TGGT1_270250, Dense granule protein GRA1 in Toxoplasma gondii

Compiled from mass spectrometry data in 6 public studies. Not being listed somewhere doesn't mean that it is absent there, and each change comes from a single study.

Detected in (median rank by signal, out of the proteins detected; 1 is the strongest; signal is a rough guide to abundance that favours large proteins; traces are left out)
  cultured cells; rank 22 of 2600 (1 study)
  tachyzoites; rank 68 of 4400 (3 studies, 31 to 71)

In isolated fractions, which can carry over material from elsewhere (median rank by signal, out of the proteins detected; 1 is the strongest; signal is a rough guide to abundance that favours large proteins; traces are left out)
  tachyzoites, secreted proteins; rank 2 of 610 (1 study)
  tachyzoites, vesicle-depleted supernatant; rank 14 of 510 (1 study)

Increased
  cultured human cells | Toxoplasma gondii infection vs uninfected | quantified only in infected (n=6)